A0A3Q2U1W2 Glutamine amidotransferase type-1 domain-containing protein, Gallus gallus

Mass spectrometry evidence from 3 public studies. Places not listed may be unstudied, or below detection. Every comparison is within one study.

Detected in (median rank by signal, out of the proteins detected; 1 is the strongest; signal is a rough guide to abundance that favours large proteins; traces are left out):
* chondrogenic micromass culture: no. 2300 of 5900 (1 study)
* midbrain: no. 3400 of 5800 (1 study)
* bursa of Fabricius (Gallus gallus with Reticuloendotheliosis virus): no. 3600 of 5600 (1 study)